Title: Bacteroides thetaiotaomicron Lipoprotein (BT_0177)

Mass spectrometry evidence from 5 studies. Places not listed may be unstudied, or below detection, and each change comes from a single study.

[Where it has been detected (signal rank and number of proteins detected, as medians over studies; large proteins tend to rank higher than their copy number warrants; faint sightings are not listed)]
• cultured cells | no. 620 of 2000 (3 studies, 410 to 690)
• cultured cells (Bacteroides thetaiotaomicron with Agathobacter rectalis) | no. 670 of 2000 (1 study)

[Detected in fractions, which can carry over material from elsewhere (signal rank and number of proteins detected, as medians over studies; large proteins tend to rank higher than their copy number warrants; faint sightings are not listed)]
• cultured cells, outer membrane vesicles | no. 19 of 760 (1 study)
• cultured cells, membranes | no. 120 of 3200 (1 study)